TG 60:0

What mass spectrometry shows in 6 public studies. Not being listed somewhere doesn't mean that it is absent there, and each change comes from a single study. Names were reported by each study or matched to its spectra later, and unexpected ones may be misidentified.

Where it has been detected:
22Rv1 cells (Homo sapiens): 1 study
HCT116 cells (Homo sapiens): 1 study
Hep3B cells (Homo sapiens): 1 study
sciatic nerve (Mus musculus): 1 study
kidney (Mus musculus): 1 study
inguinal adipose tissue (Mus musculus): 1 study
perigonadal adipose tissue (Mus musculus): 1 study

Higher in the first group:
human HCT 116 colon carcinoma cells | outer layer of 3D spheroid vs 2D monolayer | 4.8-fold (n=4)

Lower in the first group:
human Hep3B cells expressing wild-type PNPLA3 | oleic acid (24 h) vs basal medium, in wild-type PNPLA3 cells | 2.8-fold (n=12)